PC O-16:0_2:0

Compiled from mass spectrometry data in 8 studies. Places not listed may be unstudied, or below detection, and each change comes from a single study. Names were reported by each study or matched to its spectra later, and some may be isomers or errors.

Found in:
* iPSC-derived microglia (Homo sapiens) — 2 studies
* blood (Homo sapiens) — 1 study
* blood plasma (Homo sapiens) — 1 study
* HEK293 cells (Homo sapiens) — 1 study
* microglia (Homo sapiens) — 1 study
* liver (Macaca fascicularis) — 1 study
* hepatic portal vein serum (Macaca fascicularis) — 1 study
* brain (Mus musculus) — 1 study
* cortex (Mus musculus) — 1 study
* whole tadpole (Xenopus tropicalis) — 1 study